23687536 – RRM domain-containing protein in Aedes aegypti

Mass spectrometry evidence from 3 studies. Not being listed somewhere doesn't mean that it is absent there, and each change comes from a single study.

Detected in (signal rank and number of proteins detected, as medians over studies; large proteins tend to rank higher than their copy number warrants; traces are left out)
• testis (Aedes aegypti with Wolbachia pipientis) | rank 110 of 2400 (1 study)
• midgut | rank 170 of 2900 (1 study)

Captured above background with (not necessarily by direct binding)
• V5-ZIKV anchored capsid AC pull-down vs V5-eGFP pull-down, in anti-V5 pull-downs from Aedes aegypti AF5 cells stably expressing a V5-tagged protein: quantified only in capsid AC (n=3)

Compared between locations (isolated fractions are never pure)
• early embryo vs testis, in Aedes aegypti: quantified only in testis (n=3)